glfT2 (Galactofuranosyltransferase GlfT2), Mycolicibacterium smegmatis [A0R628]

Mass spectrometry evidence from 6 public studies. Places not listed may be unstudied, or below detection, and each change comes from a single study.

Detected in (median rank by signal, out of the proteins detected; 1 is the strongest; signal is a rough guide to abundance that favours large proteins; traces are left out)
- cultured cells  #450 of 3600 (5 studies, 330 to 660)

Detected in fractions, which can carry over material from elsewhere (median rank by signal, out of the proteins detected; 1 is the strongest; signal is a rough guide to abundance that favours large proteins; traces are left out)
- cultured cells, ribosomes  #210 of 3100 (1 study)
- cultured cells, soluble fraction  #280 of 1600 (1 study)